# DUF1264 domain-containing protein (NCU07120) in Neurospora crassa

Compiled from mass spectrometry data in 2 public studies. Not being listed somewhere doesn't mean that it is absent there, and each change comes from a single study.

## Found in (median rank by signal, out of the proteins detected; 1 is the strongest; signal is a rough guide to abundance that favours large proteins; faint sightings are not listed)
  conidia | #920 of 3600 (1 study)
  mycelium | #1700 of 3600 (1 study)
  cultured cells | #1800 of 3600 (1 study)